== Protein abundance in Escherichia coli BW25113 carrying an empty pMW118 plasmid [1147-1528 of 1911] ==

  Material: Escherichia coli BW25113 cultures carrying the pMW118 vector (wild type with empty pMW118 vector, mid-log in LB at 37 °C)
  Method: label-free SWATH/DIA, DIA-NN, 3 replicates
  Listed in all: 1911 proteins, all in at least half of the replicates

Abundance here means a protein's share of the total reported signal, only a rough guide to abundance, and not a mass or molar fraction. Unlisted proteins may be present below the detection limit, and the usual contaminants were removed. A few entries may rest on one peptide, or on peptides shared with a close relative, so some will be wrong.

ftsE (Cell division ATP-binding protein FtsE): 55 ppm; ycbZ (Putative Lon protease homolog): 55 ppm; melA (Alpha-galactosidase): 55 ppm; rnt (Ribonuclease T): 54 ppm; murQ (N-acetylmuramic acid 6-phosphate etherase): 54 ppm; hexR (HTH-type transcriptional regulator HexR): 54 ppm; csqR (HTH-type transcriptional repressor CsqR): 54 ppm; gdhA (NADP-specific glutamate dehydrogenase): 54 ppm; iraP (Anti-adapter protein IraP): 54 ppm; rpoE (ECF RNA polymerase sigma-E factor): 54 ppm; gppA (Guanosine-5'-triphosphate,3'-diphosphate pyrophosphatase): 54 ppm; dsbG (Thiol:disulfide interchange protein DsbG): 54 ppm; lolE (Lipoprotein-releasing system transmembrane protein LolE): 54 ppm; yccF (Inner membrane protein YccF): 54 ppm; yieP (Uncharacterized HTH-type transcriptional regulator YieP): 53 ppm; yebY (Uncharacterized protein YebY): 53 ppm; ygjR (Uncharacterized oxidoreductase YgjR): 53 ppm; queF (NADPH-dependent 7-cyano-7-deazaguanine reductase): 53 ppm; nmpC (Putative outer membrane porin protein NmpC): 53 ppm; ubiF (3-demethoxyubiquinol 3-hydroxylase): 53 ppm; modA (Molybdate-binding protein ModA): 53 ppm; speD (S-adenosylmethionine decarboxylase proenzyme): 53 ppm.
metL (Bifunctional aspartokinase/homoserine dehydrogenase 2): 53 ppm; ybeL (Uncharacterized protein YbeL): 53 ppm; hypB (Hydrogenase maturation factor HypB): 52 ppm; mrcB (Penicillin-binding protein 1B): 52 ppm; yceB (Uncharacterized lipoprotein YceB): 52 ppm; hemG (Protoporphyrinogen IX dehydrogenase [quinone]): 52 ppm; yfaZ (Outer membrane protein YfaZ): 52 ppm; pncB (Nicotinate phosphoribosyltransferase): 52 ppm; purF (Amidophosphoribosyltransferase): 52 ppm; nanR (HTH-type transcriptional repressor NanR): 52 ppm; rsmI (Ribosomal RNA small subunit methyltransferase I): 51 ppm; epmA (Elongation factor P--(R)-beta-lysine ligase): 51 ppm; yigI (Medium/long-chain acyl-CoA thioesterase YigI): 51 ppm; hisC (Histidinol-phosphate aminotransferase): 51 ppm; nhaB (Na(+)/H(+) antiporter NhaB): 51 ppm; cmoB (tRNA U34 carboxymethyltransferase): 51 ppm; sppA (Protease 4): 51 ppm; lptM (LPS-assembly lipoprotein LptM): 51 ppm; wecE (dTDP-4-amino-4,6-dideoxygalactose transaminase): 50 ppm; cysD (Sulfate adenylyltransferase subunit 2): 50 ppm; speG (Spermidine N(1)-acetyltransferase): 50 ppm; sdhC (Succinate dehydrogenase cytochrome b556 subunit): 50 ppm, found in 2 of 3.
rlmF (Ribosomal RNA large subunit methyltransferase F): 50 ppm; mukF (Chromosome partition protein MukF): 50 ppm; cyaY (Iron-sulfur cluster assembly protein CyaY): 50 ppm; cobB (NAD-dependent protein deacylase): 50 ppm; corC (Magnesium and cobalt efflux protein CorC): 50 ppm; nuoJ (NADH-quinone oxidoreductase subunit J): 50 ppm, found in 2 of 3; dmsA (Dimethyl sulfoxide reductase DmsA): 50 ppm; btsR (Transcriptional regulatory protein BtsR): 49 ppm; serB (Phosphoserine phosphatase): 49 ppm; ybhG (UPF0194 membrane protein YbhG): 49 ppm; fimA (Type-1 fimbrial protein, A chain): 49 ppm; nanY (2,7-anhydro-N-acetylneuraminate hydratase): 49 ppm; sapA (Probable ABC transporter periplasmic-binding protein SapA): 49 ppm; hxpA (Hexitol phosphatase A): 49 ppm; spoT (Bifunctional (p)ppGpp synthase/hydrolase SpoT): 49 ppm; ompW (Outer membrane protein W): 49 ppm; ftsK (DNA translocase FtsK): 48 ppm; diaA (DnaA initiator-associating protein DiaA): 48 ppm; lgt (Phosphatidylglycerol--prolipoprotein diacylglyceryl transferase): 48 ppm; rsxC (Ion-translocating oxidoreductase complex subunit C): 48 ppm; manY (PTS system mannose-specific EIIC component): 48 ppm; waaF (Lipopolysaccharide heptosyltransferase 2): 48 ppm.
menC (o-succinylbenzoate synthase): 48 ppm; insH21/insH1/insH2/… (Transposase InsH for insertion sequence element IS5U): 47 ppm; dkgB (Methylglyoxal reductase DkgB): 47 ppm; glcG (Protein GlcG): 47 ppm; cydD (Glutathione/L-cysteine transport system ATP-binding/permease protein CydD): 47 ppm; purD (Phosphoribosylamine--glycine ligase): 47 ppm; fetA (Probable iron export ATP-binding protein FetA): 47 ppm; baeR (Transcriptional regulatory protein BaeR): 46 ppm; ilvB (Acetolactate synthase isozyme 1 large subunit): 46 ppm; mdoB (Phosphoglycerol transferase I): 46 ppm; focA (Formate channel FocA): 46 ppm; yecA (Uncharacterized protein YecA): 46 ppm; uvrA (UvrABC system protein A): 46 ppm; copA (Copper-exporting P-type ATPase): 46 ppm; rsmE (Ribosomal RNA small subunit methyltransferase E): 46 ppm; exuR (Exu regulon transcriptional regulator): 46 ppm; nirD (Nitrite reductase (NADH) small subunit): 46 ppm; cysI (Sulfite reductase [NADPH] hemoprotein beta-component): 46 ppm; qorA (Quinone oxidoreductase 1): 46 ppm; ptsP (Phosphoenolpyruvate-dependent phosphotransferase system): 45 ppm; ybjI (5-amino-6-(5-phospho-D-ribitylamino)uracil phosphatase YbjI): 45 ppm; gadC (Glutamate/gamma-aminobutyrate antiporter): 45 ppm.
ygdI (Uncharacterized lipoprotein YgdI): 45 ppm; yebG (Uncharacterized protein YebG): 45 ppm; yjjX (Inosine/xanthosine triphosphatase): 45 ppm; yggT (Uncharacterized protein YggT): 45 ppm; feoB (Fe(2+) transporter FeoB): 44 ppm; yajO (1-deoxyxylulose-5-phosphate synthase YajO): 44 ppm; lysP (Lysine-specific permease LysP): 44 ppm; yggL (Uncharacterized protein YggL): 44 ppm; ade (Adenine deaminase): 44 ppm; ybjS (Uncharacterized protein YbjS): 44 ppm; ygaM (Uncharacterized protein YgaM): 44 ppm; nlpE (Lipoprotein NlpE): 44 ppm; hfq (RNA-binding protein Hfq): 44 ppm; yqjH (NADPH-dependent ferric-chelate reductase): 43 ppm; ispD (2-C-methyl-D-erythritol 4-phosphate cytidylyltransferase): 43 ppm; grxA (Glutaredoxin 1): 43 ppm; trpA (Tryptophan synthase alpha chain): 43 ppm; yhaM (UPF0597 protein YhaM): 43 ppm; hsdS (Type I restriction enzyme EcoKI specificity subunit): 43 ppm; proP (Proline/betaine transporter): 43 ppm; yheO (Uncharacterized protein YheO): 43 ppm; ilvC (Ketol-acid reductoisomerase (NADP(+))): 43 ppm.
rluF (Dual-specificity RNA pseudouridine synthase RluF): 43 ppm; nikA (Nickel-binding periplasmic protein): 43 ppm; dedD (Cell division protein DedD): 43 ppm; yfeY (Uncharacterized protein YfeY): 43 ppm; modE (DNA-binding transcriptional dual regulator ModE): 43 ppm; mdoD (Glucans biosynthesis protein D): 42 ppm; purT (Formate-dependent phosphoribosylglycinamide formyltransferase): 42 ppm; nudJ (Phosphatase NudJ): 42 ppm; glcB (Malate synthase G): 42 ppm; asnC (Regulatory protein AsnC): 42 ppm; cdh (CDP-diacylglycerol pyrophosphatase): 42 ppm; yeiR (Zinc chaperone YeiR): 42 ppm; mqo (Malate:quinone oxidoreductase): 42 ppm; radA (DNA repair protein RadA): 41 ppm; waaQ (Lipopolysaccharide heptosyltransferase 3): 41 ppm; pncA (Nicotinamidase): 41 ppm; yfaY (NMN amidohydrolase-like protein YfaY): 41 ppm; hemN (Oxygen-independent coproporphyrinogen III oxidase): 41 ppm; nth (Endonuclease III): 41 ppm; rof (Protein rof): 41 ppm; yiiM (Protein YiiM): 41 ppm; rcsD (Phosphotransferase RcsD): 41 ppm.
aroC (Chorismate synthase): 41 ppm; cysA (Sulfate/thiosulfate import ATP-binding protein CysA): 41 ppm; yoaC (Uncharacterized protein YoaC): 41 ppm; rseP (Regulator of sigma-E protease RseP): 41 ppm; uvrB (UvrABC system protein B): 41 ppm; trpR (Trp operon repressor): 41 ppm; slmA (Nucleoid occlusion factor SlmA): 41 ppm; dnaX (DNA polymerase III subunit tau): 40 ppm; edd (Phosphogluconate dehydratase): 40 ppm; hisF (Imidazole glycerol phosphate synthase subunit HisF): 40 ppm; hpf (Ribosome hibernation promoting factor): 40 ppm; aas (Bifunctional protein Aas): 40 ppm; yjbR (Uncharacterized protein YjbR): 40 ppm; argP (HTH-type transcriptional regulator ArgP): 40 ppm; uspE (Universal stress protein E): 40 ppm; slyX (Protein SlyX): 40 ppm; waaU (Putative lipopolysaccharide heptosyltransferase 4): 40 ppm; chbB (PTS system N,N'-diacetylchitobiose-specific EIIB component): 40 ppm; metN (Methionine import ATP-binding protein MetN): 39 ppm; sbcB (Exodeoxyribonuclease I): 39 ppm; truA (tRNA pseudouridine synthase A): 39 ppm; tatB (Sec-independent protein translocase protein TatB): 39 ppm.
lolC (Lipoprotein-releasing system transmembrane protein LolC): 39 ppm; tesA (Thioesterase 1/protease 1/lysophospholipase L1): 39 ppm; argE (Acetylornithine deacetylase): 39 ppm; tusE (Sulfurtransferase TusE): 39 ppm; narJ (Nitrate reductase molybdenum cofactor assembly chaperone NarJ): 38 ppm; ybhL (Inner membrane protein YbhL): 38 ppm; tsuB (Putative sulfur carrier protein TsuB): 38 ppm; ubiI (2-octaprenylphenol hydroxylase): 38 ppm; ybbO (Uncharacterized oxidoreductase YbbO): 38 ppm; yeaC (Uncharacterized protein YeaC): 38 ppm; nrdR (Transcriptional repressor NrdR): 38 ppm; miaA (tRNA dimethylallyltransferase): 38 ppm; bioD2 (ATP-dependent dethiobiotin synthetase BioD 2): 38 ppm; lptF (Lipopolysaccharide export system permease protein LptF): 38 ppm; rseB (Sigma-E factor regulatory protein RseB): 38 ppm; aroH (Phospho-2-dehydro-3-deoxyheptonate aldolase, Trp-sensitive): 38 ppm; preT (NAD-dependent dihydropyrimidine dehydrogenase subunit PreT): 37 ppm; tcdA (tRNA threonylcarbamoyladenosine dehydratase): 37 ppm; yagF (D-xylonate dehydratase YagF): 37 ppm; oppC (Oligopeptide transport system permease protein OppC): 37 ppm; yigL (Pyridoxal phosphate phosphatase YigL): 37 ppm; ubiT (Ubiquinone biosynthesis accessory factor UbiT): 37 ppm.
thiB (Thiamine-binding periplasmic protein): 37 ppm; fdoI (Formate dehydrogenase, cytochrome b556(fdo) subunit): 37 ppm; ykgF (Uncharacterized electron transport protein YkgF): 37 ppm; efeO (Iron uptake system component EfeO): 37 ppm; agaR (Putative aga operon transcriptional repressor): 37 ppm; secE (Protein translocase subunit SecE): 37 ppm; glnG (DNA-binding transcriptional regulator NtrC): 36 ppm; gsiB (Glutathione-binding protein GsiB): 36 ppm; ybdG (Mechanosensing system component YbdG): 36 ppm; rsd (Regulator of sigma D): 36 ppm; rfaH (Transcription antitermination protein RfaH): 36 ppm; coaD (Phosphopantetheine adenylyltransferase): 36 ppm; rlmA (23S rRNA (guanine(745)-N(1))-methyltransferase): 36 ppm; pbpG (D-alanyl-D-alanine endopeptidase): 36 ppm; yqhA (UPF0114 protein YqhA): 36 ppm; ycgM (Oxaloacetate tautomerase YcgM): 36 ppm; ykgE (Uncharacterized protein YkgE): 36 ppm; pqiC (Intermembrane transport lipoprotein PqiC): 36 ppm; rep (ATP-dependent DNA helicase Rep): 36 ppm; metI (D-methionine transport system permease protein MetI): 35 ppm; dnaG (DNA primase): 35 ppm; elaA (Protein ElaA): 35 ppm.
tnaB (Low affinity tryptophan permease): 35 ppm; ydcH (Uncharacterized protein YdcH): 35 ppm; cutC (PF03932 family protein CutC): 35 ppm; apaH (Bis(5'-nucleosyl)-tetraphosphatase [symmetrical]): 35 ppm; recJ (Single-stranded-DNA-specific exonuclease RecJ): 35 ppm; gabT (4-aminobutyrate aminotransferase GabT): 35 ppm; fadD (Long-chain-fatty-acid--CoA ligase): 35 ppm; hslJ (Heat shock protein HslJ): 35 ppm; tamA (Translocation and assembly module subunit TamA): 35 ppm; djlA (Co-chaperone protein DjlA): 34 ppm; kch (Voltage-gated potassium channel Kch): 34 ppm; rsmD (Ribosomal RNA small subunit methyltransferase D): 34 ppm; eutL (Bacterial microcompartment shell protein EutL): 34 ppm; nagZ (Beta-hexosaminidase): 34 ppm; mraZ (Transcriptional regulator MraZ): 34 ppm; pcm (Protein-L-isoaspartate O-methyltransferase): 34 ppm; rsmF (Ribosomal RNA small subunit methyltransferase F): 34 ppm; ubiH (2-octaprenyl-6-methoxyphenol hydroxylase): 34 ppm; ybgC (Acyl-CoA thioester hydrolase YbgC): 34 ppm; trmL (tRNA (cytidine(34)-2'-O)-methyltransferase): 34 ppm; aroD (3-dehydroquinate dehydratase): 34 ppm; malT (HTH-type transcriptional regulator MalT): 34 ppm.
folB (Dihydroneopterin aldolase): 34 ppm; mlc (DNA-binding transcriptional repressor Mlc): 34 ppm; ghxP (Guanine/hypoxanthine permease GhxP): 34 ppm; amiB (N-acetylmuramoyl-L-alanine amidase AmiB): 33 ppm; ispE (4-diphosphocytidyl-2-C-methyl-D-erythritol kinase): 33 ppm; lasT (Uncharacterized tRNA/rRNA methyltransferase LasT): 33 ppm; ftsL (Cell division protein FtsL): 33 ppm; ppk (Polyphosphate kinase): 33 ppm; nudF (ADP-ribose pyrophosphatase): 33 ppm; sufC (Probable ATP-dependent transporter SufC): 33 ppm; ydcF (Protein YdcF): 33 ppm; glgB (1,4-alpha-glucan branching enzyme GlgB): 33 ppm; fucR (L-fucose operon activator): 33 ppm; yggU (UPF0235 protein YggU): 33 ppm; yhaJ (Probable HTH-type transcriptional regulator YhaJ): 33 ppm; katE (Catalase HPII): 33 ppm; slt (Soluble lytic murein transglycosylase): 33 ppm; sra (Stationary-phase-induced ribosome-associated protein): 33 ppm; lptG (Lipopolysaccharide export system permease protein LptG): 33 ppm; zapE (Cell division protein ZapE): 33 ppm; rlhA (23S rRNA 5-hydroxycytidine C2501 synthase): 33 ppm; yeiQ/uxuB/ydfI (Uncharacterized oxidoreductase YeiQ): 32 ppm.
ydiJ (D-2-hydroxyglutarate dehydrogenase): 32 ppm; ubiB (Probable protein kinase UbiB): 32 ppm; ispU (Ditrans,polycis-undecaprenyl-diphosphate synthase ((2E,6E)-farnesyl-diphosphate specific)): 32 ppm; glgP (Glycogen phosphorylase): 32 ppm; gldA (Glycerol dehydrogenase): 32 ppm; ybiV (Sugar phosphatase YbiV): 32 ppm; cytR (HTH-type transcriptional repressor CytR): 32 ppm; yfiH (Purine nucleoside phosphorylase YfiH): 32 ppm; yqjC (Protein YqjC): 32 ppm; ilvD (Dihydroxy-acid dehydratase): 32 ppm; ybhB (UPF0098 protein YbhB): 32 ppm; cpdA (3',5'-cyclic adenosine monophosphate phosphodiesterase CpdA): 32 ppm; tyrA (T-protein): 32 ppm; waaA (3-deoxy-D-manno-octulosonic acid transferase): 31 ppm; speC (Constitutive ornithine decarboxylase): 31 ppm; spy (Periplasmic chaperone Spy): 31 ppm; qmcA (Protein QmcA): 31 ppm; rlmD (23S rRNA (uracil(1939)-C(5))-methyltransferase RlmD): 31 ppm; lplA (Lipoate-protein ligase A): 31 ppm; yaeQ (Uncharacterized protein YaeQ): 31 ppm; ftsX (Cell division protein FtsX): 31 ppm; qorB (Quinone oxidoreductase 2): 31 ppm.
bioH (Pimeloyl-[acyl-carrier protein] methyl ester esterase): 31 ppm; asmA (Protein AsmA): 31 ppm; cstA (Peptide transporter CstA): 31 ppm; matP (Macrodomain Ter protein): 31 ppm; ampH (D-alanyl-D-alanine-carboxypeptidase/endopeptidase AmpH): 31 ppm; mug (G/U mismatch-specific DNA glycosylase): 31 ppm; waaL (O-antigen ligase): 31 ppm; mlaE (Intermembrane phospholipid transport system permease protein MlaE): 31 ppm; degS (Serine endoprotease DegS): 31 ppm; hemH (Ferrochelatase): 30 ppm; fucO (Lactaldehyde reductase): 30 ppm; yafC (Uncharacterized HTH-type transcriptional regulator YafC): 30 ppm; ubiJ (Ubiquinone biosynthesis accessory factor UbiJ): 30 ppm, found in 2 of 3; nsrR (HTH-type transcriptional repressor NsrR): 30 ppm; ydfZ (Putative selenoprotein YdfZ): 30 ppm; ubiC (Chorismate pyruvate-lyase): 30 ppm; ykgG (Uncharacterized protein YkgG): 30 ppm; rnhB (Ribonuclease HII): 30 ppm; tdcB (L-threonine dehydratase catabolic TdcB): 30 ppm; hypE (Carbamoyl dehydratase HypE): 30 ppm; dtd (D-aminoacyl-tRNA deacylase): 30 ppm; lnt (Apolipoprotein N-acyltransferase): 30 ppm.
ytfJ (Uncharacterized protein YtfJ): 29 ppm; wecG (UDP-N-acetyl-D-mannosaminuronic acid transferase): 29 ppm; yfhM (Alpha-2-macroglobulin): 29 ppm; lldP (L-lactate permease): 29 ppm; yjdC (HTH-type transcriptional regulator YjdC): 29 ppm; ruvB (Holliday junction branch migration complex subunit RuvB): 29 ppm; selA (L-seryl-tRNA(Sec) selenium transferase): 29 ppm; mscK (Mechanosensitive channel MscK): 29 ppm; ygeR (Uncharacterized lipoprotein YgeR): 29 ppm; cbpA (Curved DNA-binding protein): 29 ppm; mscM (Miniconductance mechanosensitive channel MscM): 29 ppm, found in 2 of 3; lpxC (UDP-3-O-acyl-N-acetylglucosamine deacetylase): 29 ppm; recR (Recombination protein RecR): 29 ppm; pldA (Phospholipase A1): 28 ppm; cysH (Phosphoadenosine 5'-phosphosulfate reductase): 28 ppm; mraY (Phospho-N-acetylmuramoyl-pentapeptide-transferase): 28 ppm, found in 2 of 3; alr (Alanine racemase, biosynthetic): 28 ppm; yibF (Uncharacterized GST-like protein YibF): 28 ppm; rnlA (mRNA endoribonuclease toxin LS): 28 ppm; cycA (D-serine/D-alanine/glycine transporter): 28 ppm; yecM (Protein YecM): 28 ppm; clpS (ATP-dependent Clp protease adapter protein ClpS): 28 ppm.
argT (Lysine/arginine/ornithine-binding periplasmic protein): 28 ppm; smrB (Ribosome rescue factor SmrB): 28 ppm; rffH (Glucose-1-phosphate thymidylyltransferase 2): 28 ppm; cysG (Siroheme synthase): 28 ppm; yacG (DNA gyrase inhibitor YacG): 28 ppm; ynjE (Thiosulfate sulfurtransferase YnjE): 28 ppm; garD (Galactarate dehydratase (L-threo-forming)): 28 ppm; mrcA (Penicillin-binding protein 1A): 28 ppm; pgpC (Phosphatidylglycerophosphatase C): 28 ppm; pxpB (5-oxoprolinase subunit B): 27 ppm; yehZ (Glycine betaine-binding protein YehZ): 27 ppm; ampC (Beta-lactamase): 27 ppm; lysC (Lysine-sensitive aspartokinase 3): 27 ppm; yrfF (Putative membrane protein IgaA homolog): 27 ppm; pdxA (4-hydroxythreonine-4-phosphate dehydrogenase): 27 ppm; csdA (Cysteine desulfurase CsdA): 27 ppm; galR (HTH-type transcriptional regulator GalR): 27 ppm; putP (Sodium/proline symporter): 27 ppm; hisD (Histidinol dehydrogenase): 27 ppm; proY (Proline-specific permease ProY): 27 ppm; malY (Protein MalY): 27 ppm; yqgF (Putative pre-16S rRNA nuclease): 27 ppm.
yeaY (Uncharacterized lipoprotein YeaY): 26 ppm; dkgA (Methylglyoxal reductase DkgA): 26 ppm; glsA2 (Glutaminase 2): 26 ppm; ruvA (Holliday junction branch migration complex subunit RuvA): 26 ppm; yjgM (Uncharacterized N-acetyltransferase YjgM): 26 ppm; yegD (Uncharacterized chaperone protein YegD): 26 ppm; mcrB (Type IV methyl-directed restriction enzyme EcoKMcrB subunit): 26 ppm; yjjG (Pyrimidine 5'-nucleotidase YjjG): 26 ppm; hisH (Imidazole glycerol phosphate synthase subunit HisH): 26 ppm; dnaT (Replication restart protein DnaT): 26 ppm; ptrA (Protease 3): 26 ppm; ftsQ (Cell division protein FtsQ): 26 ppm; yidB (Uncharacterized protein YidB): 26 ppm; ynfD (Uncharacterized protein YnfD): 26 ppm; fpr (Flavodoxin/ferredoxin--NADP reductase): 26 ppm; glpG (Rhomboid protease GlpG): 26 ppm; rdsA (Ribosomal RNA dihydrouridine synthase): 25 ppm; rsxG (Ion-translocating oxidoreductase complex subunit G): 25 ppm; pmrD (Signal transduction protein PmrD): 25 ppm; ppsR (Phosphoenolpyruvate synthase regulatory protein): 25 ppm; uxuR (Uxu operon transcriptional regulator): 25 ppm; yejM (Inner membrane protein YejM): 25 ppm.
fabY (Probable acyltransferase FabY): 25 ppm; mrdA (Peptidoglycan D,D-transpeptidase MrdA): 25 ppm; rimJ ([Ribosomal protein uS5]-alanine N-acetyltransferase): 25 ppm; tktB (Transketolase 2): 25 ppm; gloB (Hydroxyacylglutathione hydrolase GloB): 25 ppm; rpoS (RNA polymerase sigma factor RpoS): 25 ppm; glnP (Glutamine transport system permease protein GlnP): 25 ppm; ahr (Aldehyde reductase Ahr): 25 ppm; ypeA (Acetyltransferase YpeA): 24 ppm; yceI (Protein YceI): 24 ppm; pliG (Inhibitor of g-type lysozyme): 24 ppm; nadR (Trifunctional NAD biosynthesis/regulator protein NadR): 24 ppm; sdhE (FAD assembly factor SdhE): 24 ppm; greB (Transcription elongation factor GreB): 24 ppm; ilvA (L-threonine dehydratase biosynthetic IlvA): 24 ppm; feoA (Fe(2+) transport protein A): 24 ppm; nanM (N-acetylneuraminate epimerase): 24 ppm; rbn (Ribonuclease BN): 24 ppm; aroF/aroG (Phospho-2-dehydro-3-deoxyheptonate aldolase, Tyr-sensitive): 24 ppm; dsbD (Thiol:disulfide interchange protein DsbD): 24 ppm; yjjI (Uncharacterized protein YjjI): 24 ppm; yebE (Inner membrane protein YebE): 24 ppm.
srlR (Glucitol operon repressor): 24 ppm; bepA (Beta-barrel assembly-enhancing protease): 24 ppm; phoB (Phosphate regulon transcriptional regulatory protein PhoB): 23 ppm; tolA (Tol-Pal system protein TolA): 23 ppm; dsbB (Disulfide bond formation protein B): 23 ppm; truC (tRNA pseudouridine synthase C): 23 ppm; frlB (Fructoselysine 6-phosphate deglycase): 23 ppm; ycaC (Probable hydrolase YcaC): 23 ppm.